Title: trnau1apl – tRNA selenocysteine 1-associated protein 1-like in Danio rerio [Q4KM14]

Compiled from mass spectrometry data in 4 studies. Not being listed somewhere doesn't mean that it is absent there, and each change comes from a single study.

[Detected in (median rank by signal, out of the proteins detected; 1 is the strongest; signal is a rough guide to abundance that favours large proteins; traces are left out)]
  liver — rank 2200 of 5200 (1 study)
  embryo — rank 3000 of 7700 (1 study)
  PAC2 cells — rank 2900 of 6400 (1 study)
  larval trunk — rank 3700 of 5700 (1 study)